## Human GP2d colorectal cancer cells: 50 nM of the KRAS degrader ACBI3 versus DMSO

ACBI3 is a bifunctional small molecule (a PROTAC) that binds KRAS and recruits the VHL ubiquitin ligase, so that KRAS is ubiquitinated and destroyed by the proteasome; it acts on many oncogenic KRAS variants. GP2d colorectal cancer cells, which carry mutant KRAS, were treated with 50 nM ACBI3 or with the DMSO vehicle, and whole-cell proteomes were compared by tandem-mass-tag quantification.

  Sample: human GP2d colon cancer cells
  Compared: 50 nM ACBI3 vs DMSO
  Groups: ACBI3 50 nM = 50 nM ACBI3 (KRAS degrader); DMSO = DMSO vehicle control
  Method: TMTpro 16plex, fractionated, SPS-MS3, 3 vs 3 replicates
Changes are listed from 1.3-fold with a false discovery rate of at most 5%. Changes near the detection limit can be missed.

Of 6724 proteins compared, none was higher and 1 lower in “ACBI3 50 nM” than in “DMSO”.

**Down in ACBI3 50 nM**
{"symbol": "KRAS", "fold_change": "4.4-fold", "replicates_agreeing": "3/3", "q": 0.007}

KRAS falls by roughly fourfold, the clearest change, which points to a highly selective degrader at this dose. Downstream consequences of losing KRAS signalling are not evident among the significant changes.